Title: Alp5 Alkaline phosphatase in Drosophila melanogaster

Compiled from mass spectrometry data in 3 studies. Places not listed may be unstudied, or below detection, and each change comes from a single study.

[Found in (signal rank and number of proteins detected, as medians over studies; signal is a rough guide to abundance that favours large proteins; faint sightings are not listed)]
• larva  no. 610 of 5000 (1 study)
• prepupa  no. 2500 of 6900 (1 study)

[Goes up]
• heterozygous atg2 mutation vs mtDNA mutator alone, in whole third instar Drosophila melanogaster larvae: 1.8-fold (n=4)
• heterozygous dilp1 mutation vs mtDNA mutator alone, in whole third instar Drosophila melanogaster larvae: 2.8-fold (n=4)

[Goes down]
• P. entomophila infection (6 h) vs uninfected, in dissected guts of adult male Drosophila melanogaster: 3.1-fold (n=5)
• P. entomophila infection (16 h) vs uninfected, in dissected guts of adult male Drosophila melanogaster: 4.7-fold (n=5)
• P. entomophila infection (16 h) vs uninfected, in dissected guts of adult female Drosophila melanogaster: 5.3-fold (n=5)